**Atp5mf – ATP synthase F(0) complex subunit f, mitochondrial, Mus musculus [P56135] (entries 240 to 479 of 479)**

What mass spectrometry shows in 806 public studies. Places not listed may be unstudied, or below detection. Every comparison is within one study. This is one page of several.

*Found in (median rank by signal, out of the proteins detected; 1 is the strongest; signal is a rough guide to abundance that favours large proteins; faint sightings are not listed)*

pancreatic cancer organoids: no. 1300 of 5100 (1 study)
spermatogonia: no. 1400 of 5900 (2 studies, 920 to 1800)
morula: no. 1000 of 3300 (3 studies, 240 to 1700)
RIL-175 cells: no. 800 of 1900 (1 study)
pericytes: no. 1300 of 5000 (1 study)
retinal progenitor cells: no. 1300 of 4700 (1 study)
CT26 cells: no. 870 of 2100 (1 study)
MPC3 cells: no. 960 of 2500 (1 study)
bone marrow inflammatory monocytes: no. 1600 of 6700 (1 study)
cortico-hippocampal neurons: no. 1200 of 3800 (1 study)
nucleus pulposus: no. 1300 of 4300 (1 study)
forebrain: no. 1400 of 4700 (2 studies, 500 to 2300)
fibroblasts: no. 1700 of 6400 (2 studies, 1100 to 2200)
monocytic MDSCs: no. 900 of 1900 (1 study)
Ba/F3 cells: no. 1500 of 4900 (3 studies, 610 to 1600)
flexor digitorum brevis muscle: no. 890 of 1700 (1 study)
posterior presomitic mesoderm: no. 1900 of 7400 (1 study)
sublingual gland: no. 1400 of 3900 (1 study)
TtT/GF cells: no. 980 of 2000 (1 study)
preMegE bone marrow progenitors: no. 1400 of 4200 (1 study)
neocortex: no. 1600 of 5100 (1 study)
preCFU-E bone marrow progenitors: no. 1500 of 4400 (1 study)
lymph node fibroblastic reticular cells: no. 1200 of 2800 (1 study)
MutuDC cells: no. 1800 of 6400 (1 study)
splenic CD4+ T cells: no. 930 of 1700 (1 study)
Th2 cells: no. 1900 of 7200 (2 studies, 1100 to 2800)
lacrimal gland: no. 890 of 1500 (1 study)
full-grown oocytes: no. 1400 of 3400 (1 study)
spleen T cells: no. 1400 of 3300 (1 study)
T-cell blasts: no. 1600 of 4100 (1 study)
cardiac endothelial cells: no. 1100 of 2100 (1 study)
cortical thymic epithelial cells: no. 1400 of 2900 (1 study)
1-cell embryo: no. 1300 of 2500 (1 study)
mesangial cells: no. 1500 of 3500 (1 study)
AML cells: no. 2000 of 5600 (1 study)
blood progenitor cells: no. 2500 of 8300 (1 study)
naive CD4+ T cells: no. 1600 of 3500 (2 studies, 820 to 2400)
CLU177 cells: no. 1800 of 4100 (1 study)
podocytes: no. 2000 of 5500 (2 studies, 1300 to 2700)
tendon: no. 1500 of 3000 (2 studies, 1100 to 1900)
alveolar type 2 cells: no. 1700 of 3700 (1 study)
liver endothelial cells: no. 1800 of 4100 (1 study)
lung fibroblasts: no. 2400 of 7100 (1 study)
glomerular endothelial cells: no. 1800 of 4000 (1 study)
ventral tegmental area: no. 1700 of 3200 (1 study)
lens fiber cells: no. 1400 of 2300 (1 study)
colon epithelium (Mus musculus with Citrobacter rodentium): no. 2400 of 6300 (1 study)
cerebral microvessels: no. 1400 of 2300 (1 study)
cortical neurons (Mus musculus with West Nile virus): no. 2100 of 4800 (1 study)
lymph node T cells: no. 2600 of 7000 (1 study)
mini-oocytes: no. 2400 of 6000 (1 study)
activated splenocytes: no. 2300 of 5000 (1 study)
LLC cells: no. 2500 of 5500 (1 study)
skin fibroblasts: no. 2500 of 5400 (1 study)
spinal cord neural stem cells: no. 2600 of 5400 (1 study)
mIMCD3 cells: no. 2600 of 5400 (1 study)
diaphragm: no. 2800 of 6100 (1 study)
lineage-negative bone marrow cells: no. 2300 of 4000 (1 study)
B16 cells: no. 2900 of 5600 (1 study)
midbrain: no. 3000 of 5100 (1 study)
iKras PDAC cells: no. 3300 of 5100 (1 study)
E0771 cells: no. 3800 of 6000 (1 study)
embryo head: no. 5000 of 7400 (1 study)

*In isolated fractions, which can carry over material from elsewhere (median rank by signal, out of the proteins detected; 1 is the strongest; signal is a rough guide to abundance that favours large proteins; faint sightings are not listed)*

bone marrow, membranes: no. 47 of 8500 (1 study)
cortical neuron soma, soma: no. 59 of 5800 (1 study)
kidney tubular epithelial cells, mitochondria: no. 30 of 1400 (1 study)
skeletal muscle, soluble fraction: no. 65 of 3100 (1 study)
small intestinal epithelial cells, membranes: no. 110 of 6400 (1 study)
brown adipocytes, mitochondria: no. 78 of 3200 (1 study)
liver, membranes: no. 93 of 3500 (1 study)
skeletal muscle, insoluble fraction: no. 74 of 1800 (1 study)
hepatic stellate cells, membranes: no. 110 of 3900 (1 study)
heart, membranes: no. 120 of 3800 (2 studies, 20 to 220)
inferior colliculus, synaptosome-enriched P2 fraction: no. 130 of 4700 (1 study)
GT1-7 cells, mitochondria: no. 120 of 3400 (1 study)
heart, mitochondria: no. 64 of 990 (14 studies, middle half 28 to 93)
heart, decellularized extracellular matrix: no. 120 of 2600 (1 study)
frontal cortex, synaptosomes: no. 160 of 3000 (1 study)
hippocampus, plaque penumbra 1: no. 58 of 360 (1 study)
hippocampus, P2 membrane fraction: no. 170 of 2900 (1 study)
cortical neuron neurites, neurites: no. 210 of 4500 (1 study)
striatum, synaptosomes: no. 290 of 7800 (1 study)
Neuro-2a cells, soluble fraction: no. 120 of 1300 (1 study)
GT1-7 cells, light organelle pellet: no. 200 of 3500 (1 study)
liver, cytoplasm: no. 280 of 6600 (1 study)
hippocampus, plaque penumbra 2: no. 72 of 440 (1 study)
heart, integral membranes: no. 120 of 1100 (1 study)
hippocampus, synaptosomes: no. 240 of 3900 (6 studies, 40 to 1400)
sciatic nerve, myelin: no. 120 of 1000 (1 study)
brain, extracellular vesicles: no. 140 of 1300 (3 studies, 110 to 740)
intestinal organoids, mitochondria: no. 210 of 2700 (1 study)
hippocampus, senile plaques: no. 68 of 250 (1 study)
hippocampus, autophagic vesicles: no. 180 of 1800 (1 study)
embryonic stem cells, nucleus: no. 360 of 6700 (1 study)
synaptosomes: no. 210 of 2300 (2 studies, 120 to 300)
skeletal muscle, mitochondria: no. 130 of 800 (2 studies, 100 to 150)
cerebellar neurons, axons: no. 150 of 1100 (1 study)
striatum, synaptic mitochondria: no. 160 of 1000 (1 study)
adipocytes, extracellular vesicles: no. 210 of 1800 (1 study)
striatum, synaptic membranes: no. 270 of 2700 (2 studies, 210 to 320)
brain and spinal cord, myelin: no. 360 of 4400 (1 study)
brain, myelin: no. 140 of 600 (4 studies, 110 to 180)
retina, membranes: no. 380 of 4200 (1 study)
liver, mitochondria: no. 270 of 1900 (6 studies, 88 to 390)
brain, mitochondria: no. 300 of 2400 (3 studies, 48 to 390)
liver, nuclear extract: no. 540 of 6500 (1 study)
kidney, mitochondria: no. 270 of 1600 (1 study)
pancreas, extracellular matrix-enriched fraction: no. 250 of 1200 (1 study)
brain, synaptic vesicles: no. 400 of 3100 (1 study)
splenic dendritic cells, intracellular compartment: no. 270 of 1500 (1 study)
brown adipose tissue, mitochondria: no. 230 of 1000 (1 study)
gonadal white adipocytes, culture medium: no. 600 of 6900 (1 study)
skeletal muscle, myofibrillar fraction: no. 240 of 1100 (1 study)
retina photoreceptor segments, photoreceptor segments: no. 420 of 3000 (1 study)
C2C12 cells, cytoplasm: no. 650 of 6900 (1 study)
kidney, nuclear extract: no. 670 of 7200 (1 study)
cerebral cortex, synaptic fraction: no. 350 of 1700 (1 study)
prefrontal cortex, synaptic membranes: no. 490 of 3100 (1 study)
kidney, integral membranes: no. 400 of 1700 (1 study)
cerebral cortex, synaptosomes: no. 760 of 6400 (2 studies, 210 to 1300)
cortical neurons, membranes: no. 450 of 1900 (1 study)
tail tendon, soluble fraction: no. 530 of 2600 (1 study)
gastrocnemius muscle, soluble fraction: no. 690 of 4300 (1 study)
embryonic stem cells, nuclear extract: no. 650 of 3800 (1 study)
embryonic fibroblasts, membranes: no. 670 of 3700 (1 study)
E0771 LM2 cells, plasma membrane: no. 640 of 3300 (1 study)
iKras PDAC cells, OOPS organic phase: no. 570 of 2600 (1 study)
heart left ventricle, soluble fraction: no. 690 of 3800 (1 study)
striatum synaptosomes, synaptosomes: no. 620 of 2500 (1 study)
cerebral cortex, cytosol: no. 1200 of 8200 (1 study)
cerebellum, synaptic membranes: no. 750 of 3000 (1 study)
stem cells, chromatin: no. 1000 of 4600 (1 study)
C2C12 cells, nucleus: no. 1100 of 5800 (1 study)
lung, nuclear extract: no. 1300 of 7400 (1 study)
cerebral cortex, synaptoneurosomes: no. 1200 of 5500 (2 studies, 420 to 1900)
brain, synaptoneurosomes: no. 1100 of 4300 (1 study)
small intestinal epithelial cells, cytosol: no. 1300 of 4900 (1 study)

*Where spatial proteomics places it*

mitochondrion: cortical neurons, E14TG2a cells, RAW264.7 cells

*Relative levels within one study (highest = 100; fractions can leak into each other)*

right ventricle 100, left ventricle 93, right atrium 46, left atrium 36
heart 100, lung 58, liver 44, cerebellum 40, down to spleen 25
cultured microglia 100, BV-2 cells 81, microglia 35
heart 100, skeletal muscle 37, brain 31, stomach 19, down to lung 2
dorsal spinal cord 100, dorsal root ganglion 48, sciatic nerve 39, paw skin 18
fractions of neural stem cells: nucleus 100, whole 58, cytosol 31
retina 100, cone photoreceptors 42, rod photoreceptors 12
fractions of 4T1 cells: motile vesicles 100, 2800 g pellet 81, blebbisomes 80, large extracellular vesicles 16, down to small extracellular vesicles 1

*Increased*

aorta segments of adult male Ldlr-/- mice; angiotensin II infusion vs saline: 2x (n=48)
blastocysts from C57BL/6J female x PWK/PhJ male mice, cultured in vitro from 8-cell embryos vs full-grown oocytes of C57BL/6J female mice; blastocyst vs full-grown oocyte: 2.7x (n=2)
single pre-implantation mouse embryos; mTOR inhibitor (2 days) vs normal E4.5: 2.5x (n=5)
single pre-implantation mouse embryos; FOXO inhibitor vs none, both under mTOR inhibitor for 5 days: 1.6x (n=4)
single pre-implantation mouse embryos; CPT1 inhibitor vs none, both under mTOR inhibitor for 5 days: 1.6x (n=4)
membrane fraction of bone marrow cells from INR leukemic mice co-cultured with bone marrow endothelial cells; Compound 27 Elovl1 inhibitor (7 days) vs vehicle: 3.9x (n=3)
brain of C57BL/6J mice; 4 weeks vs 1 week of age: 2.5x (n=9)
C2C12 mouse myoblast cells; Zbed6 knockout vs wild type: 1.6x
primary CD4+ T cells from mice transduced with an empty vector; CD3/CD28 activation for 24 h vs non-stimulated, empty vector: 1.5x (n=4)
mouse embryonic fibroblasts and early iPSC colonies during reprogramming with Yamanaka factors; CYLD-deficient vs wild-type, day 3 of reprogramming: 1.5x (n=3)
mouse embryonic fibroblasts and early iPSC colonies during reprogramming with Yamanaka factors; CYLD-deficient vs wild-type, day 4 of reprogramming: 2.2x (n=3)
kidney of C57BL/6J mice; 4 weeks vs 1 week of age: 3x (n=10)
liver of male C57BL/6 mice; NPLC0393 vs no NPLC0393, both with CCl4: 1.7x (n=3)
cultured primary mouse mast cells; IL-4 vs untreated: 1.5x (n=4)
cultured primary mouse mast cells; IgE and IL-4 vs untreated: 1.6x (n=4)
cultured primary mouse mast cells; IgE and IL-33 vs untreated: 2.2x (n=4)
cultured primary mouse mast cells; IL-4 and IL-33 vs untreated: 1.7x (n=4)
cultured primary mouse mast cells; IgE, IL-4 and IL-33 vs untreated: 2.1x (n=4)
neocortex lysate of CD-1 mice; E15.5 vs E14: 1.9x (n=3)
primary hepatocytes isolated from liver of adult male C57BL/6NTac mice and 2D-cultured vs liver of adult male C57BL/6NTac mice; 24 h 2D culture of primary hepatocytes vs whole liver: 2.8x (n=8)
subcutaneous white adipose tissue of male C57BL/6J mice; cold (5 °C) vs thermoneutral (30 °C), 3 weeks: 1.9x (n=5)
triceps muscle of mice; exercise training vs sedentary: 1.8x (n=5)

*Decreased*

primary B cells from mouse lymph nodes, activated in culture; LPS + IL-4 stimulation vs naive: 1.8x (n=3)
B cells purified from lymph nodes of adult C57BL/6 mice; anti-CD40 + IL-4 (40 h) vs naive: 1.8x (n=3)
B cells purified from lymph nodes of adult C57BL/6 mice; anti-IgM + IL-4 (40 h) vs naive: 1.7x (n=3)
sorted CD45-intermediate B220-intermediate IgM-negative pro- and pre-B cell precursors from bone marrow of mice; leukemia with heterozygous mutant IL7R vs control pro/pre-B cells: 1.8x (n=3)
mouse C2C12 myoblast cells; Psme3 siRNA vs control luciferase siRNA: 1.6x (n=2)
naive CD4 T cells sorted from lymph nodes of mice; Cct8 knockout vs wild type, resting: 1.8x (n=3)
decellularized extracellular matrix of colon from mice; DSS colitis day 10 vs healthy: 4.7x (n=5)
EpCAM+ colonic epithelial cells sorted from distal colon of C57BL/6 mice; wild-type C. rodentium-attached cells (6 dpi) vs uninfected: 1.4x (n=3)
EpCAM+ colonic epithelial cells sorted from distal colon of C57BL/6 mice; CRM12 C. rodentium-attached cells (6 dpi) vs uninfected: 1.3x (n=3)
in vitro activated cytotoxic T lymphocytes from mouse, maintained in IL-2; Usp30 knockout vs wild type, IL-2 maintained: 5.1x (n=4)
in vitro activated cytotoxic T lymphocytes from mouse, maintained in IL-2; Usp30 knockout vs wild type, both restimulated with anti-CD3 for 4.5 h: 4.2x (n=4)
in vitro activated cytotoxic T lymphocytes from mouse, maintained in IL-2; Usp30 knockout vs wild type, both restimulated with anti-CD3 for 4.5 h plus cycloheximide: 5.4x (n=4)
epiblast-like cells differentiated for 48 h from mouse J1 embryonic stem cells vs naive mouse J1 embryonic stem cells cultured in 2i/LIF; epiblast-like cells (48 h differentiation) vs naive embryonic stem cells, both wild type: 1.9x (n=3)
medium conditioned for 24 h by gonadal white adipose tissue adipocytes from high-fat-diet-fed mice; medium from Atg7 knockout adipocytes vs medium from wild type adipocytes, both on high-fat diet: 1.8x (n=4)
hearts of 26-day-old Bud23 fl/fl mice; Bud23 knockout (Mck-Cre) vs Cre-negative littermate control: 1.7x (n=3)
ultrapure mitochondria isolated from hearts of 17-week-old mice; Ssbp1 knockout vs control: 1.4x (n=5)
heart tissue of mice; heterozygous Chchd10 mutant knock-in vs wild type: 3x (n=4)
Percoll-purified mitochondria from hearts of mice; Tfam knockout vs control: 1.9x (n=2)
Percoll-purified mitochondria from hearts of mice; Mterf4 knockout vs control: 2.5x (n=4)
Percoll-purified mitochondria from hearts of mice; Lrpprc knockout vs control: 2.3x (n=3)
Percoll-purified mitochondria from hearts of mice; Lrpprc knockout vs control at 7 weeks of age: 1.6x (n=4)
hearts of mice; AAV wild-type Rbm20 vs PBS, in wild-type mice: 1.3x (n=4)
NP-40 soluble fraction of left ventricles of 14-17 week old mice; Rbm20 P635L knock-in vs wild type: 1.5x (n=6)
NP-40 soluble fraction of left ventricles of 14-17 week old mice; Rbm20 R636Q knock-in vs wild type: 1.7x (n=6)
immortalized bone-marrow-derived macrophages from mice; Pam3CSK4 priming then transfected Kdo2-lipid A vs untreated: 2.7x (n=3)
immortalized bone-marrow-derived macrophages from mice; Pam3CSK4 priming then transfected lipid IVa vs untreated: 3x (n=3)
kidney of adult mice; unilateral ureteral obstruction vs sham operation: 3.7x (n=5)
left ventricle of adult mice; chronic hypoxia added to high-fat diet and L-NAME vs high-fat diet and L-NAME alone: 1.5x (n=5)
mitochondria isolated from liver of adult C3H/HeJ mice; DEN-induced tumor vs nontumor tissue of DEN-treated mice: 1.6x (n=9)
liver of C57BL/6N-background mice; Apc/Smad4 intestinal cancer cachexia vs wild-type littermates, males: 1.4x (n=2)
liver of BALB/c nude mice; SEKI melanoma xenograft cachexia vs tumour-free controls, females: 1.3x (n=2)
liver of mice; CDAHFD vs regular chow: 1.5x (n=6)
liver of male C57BL/6 mice; CCl4 vs olive oil control: 1.4x (n=3)
liver of adult C57BL/6 mice; NRF1 knockout vs control: 1.9x (n=12)
livers of adult female mice after 24 h fasting; hepatocyte Tsc1 knockout with RagA GTP vs wild type: 1.3x (n=4)
cytoplasmic fraction of livers from 3-month-old C57BL/6 mice; hepatocyte-specific Atg7 knockout vs control: 2.1x
cytoplasmic fraction of livers from 3-month-old C57BL/6 mice; hepatocyte Atg7 knockout with p62 S351A vs control: 1.9x
purified monocytic myeloid-derived suppressor cells differentiated ex vivo from bone marrow of C57BL/6 mice vs ex vivo differentiated bone marrow-derived myeloid cells of C57BL/6 mice cultured in B16F0-MCSF conditioned medium; monocytic MDSC vs TAM: 2.3x (n=3)
mouse NIH-3T3 fibroblasts; valinomycin vs vehicle: 2.1x (n=3)
right ventricle of mice; Pkp2 conditional knockout vs control: 1.6x (n=5)
right ventricle of adult mice; chronic hypoxia vs standard chow diet (normoxia): 2.1x (n=4)
superior mesenteric artery of 14-week-old mice; smooth muscle-specific LRP1 knockout vs wild type: 2.2x (n=4)

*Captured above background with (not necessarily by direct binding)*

anti-PKA phospho-substrate (RRXS/T) pull-downs from wild-type mouse brain; PKA phospho-substrate antibody pull-down vs IgG control: quantified only in PKA substrate IP (n=4)
BiCAP GFP-trap pull-downs of FAM134B1-Venus fragment complexes from C2C12 myotubes; doxycycline-induced V2 complementation vs no doxycycline: 2.6x (n=4)
BiCAP GFP-trap pull-downs of FAM134B1-Venus fragment complexes from C2C12 myotubes; FAM134B1/FAM134B2 complex pull-down vs uninduced control: 3.5x (n=4)
anti-FLAG pull-downs from Atg7 knockout mouse embryonic fibroblasts; ATG7(1) pull-down vs empty vector pull-down: 4x (n=3)
streptavidin pull-downs of mitochondrial proximity-labeled proteins from dissociated kidney cells of healthy C57BL/6 mice; photocatalyst CAT-S labeling vs no-catalyst control: 3.4x (n=3)
streptavidin pull-downs from mouse N2a cells stably expressing myc-APEX2-CCNF; APEX2-CCNF biotinylation with biotin-phenol vs without biotin-phenol: 3.2x (n=3)
anti-FLAG pull-downs from testis of adult mice; FLAG knock-in pull-down vs control pull-down: quantified only in FLAG knock-in (n=2)

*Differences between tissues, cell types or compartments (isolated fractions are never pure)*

Mus musculus 4T1 cells; big EVs vs small EVs: quantified only in big EVs (n=3)
extracellular vesicles from mouse 4T1 breast cancer cells; MoVes vs small EVs: 130x higher (n=3)
extracellular vesicles from mouse 4T1 breast cancer cells; MoVes vs large EVs: 5.1x higher (n=3)
Mus musculus; dorsal spinal cord vs dorsal root ganglia: 1.8x higher (n=6)
FACS-sorted cells from mouse embryonic stem cell-derived gastruloids; RFP-positive vs reporter-negative cells: 1.6x higher (n=3)
Mus musculus mitochondria; heart vs brown adipose tissue: 21x higher (n=5)
Mus musculus; heart vs skeletal muscle: 2.5x higher (n=4)
Mus musculus mitochondria; kidney vs liver: 5.6x higher (n=5)
Mus musculus; kidney vs brain: 1.4x higher (n=2)
Mus musculus nuclear extract; kidney vs liver, ZT7: 1.8x higher (n=3)
Mus musculus; abscess vs cortex, 4 days post infection: 2.7x lower (n=3)
Mus musculus; abscess vs cortex, 10 days post infection: 5.4x lower (n=2)
heart tissue of mice; left atrium vs left ventricle: 2.4x lower (n=3)
Mus musculus; lung vs kidney: 2.3x lower (n=3)
mouse neural stem cells; nucleus vs whole cell input: 1.6x higher (n=4)
mouse neural stem cells; nucleus vs cytosol: 3x higher (n=4)
Mus musculus; outer nuclear layer vs photoreceptor segments, in control mice: 10x lower (n=6)
heart tissue of mice; right atrium vs right ventricle: 2.2x lower (n=3)
myosin-heavy-chain-immunolabeled, laser-microdissected skeletal muscle fibers from soleus and tibialis anterior of wild-type mice; type IIb vs type I fibers: 1.5x lower (n=15)
myosin-heavy-chain-immunolabeled, laser-microdissected skeletal muscle fibers from soleus and tibialis anterior of wild-type mice; type IIx vs type IIb fibers: 1.9x higher (n=13)
Mus musculus T-cell blasts; TIS vs parental cell lysate: 7.9x lower (n=3)
Mus musculus T-cell blasts; exosomes vs parental cell lysate: 120x lower (n=3)
Mus musculus T-cell blasts; exosomes vs parental cell lysate: 5.4x lower (n=3)